# gppA (Guanosine-5'-triphosphate,3'-diphosphate pyrophosphatase), Proteus mirabilis [B4F1V2]

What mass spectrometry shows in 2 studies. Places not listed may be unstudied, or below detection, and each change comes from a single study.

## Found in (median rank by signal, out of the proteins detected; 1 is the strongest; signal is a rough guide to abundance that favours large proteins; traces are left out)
- cultured cells | no. 530 of 1700 (1 study)
- biofilm (Proteus mirabilis with Escherichia coli) | no. 1100 of 5300 (1 study)
- biofilm (Proteus mirabilis with Escherichia coli with Enterococcus faecalis) | no. 1200 of 5700 (1 study)
- biofilm (Proteus mirabilis with Enterococcus faecalis) | no. 1200 of 5000 (1 study)